Os06g0105400, Acetyltransferase component of pyruvate dehydrogenase complex in Oryza sativa

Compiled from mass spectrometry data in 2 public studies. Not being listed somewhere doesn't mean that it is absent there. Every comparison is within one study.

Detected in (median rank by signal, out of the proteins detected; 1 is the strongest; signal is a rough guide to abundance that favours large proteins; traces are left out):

cultured cells [#1000 of 1900 (1 study)]
shoot (Oryza sativa with Rhizoctonia solani) [#1800 of 4300 (1 study)]
shoot [#1900 of 4300 (1 study)]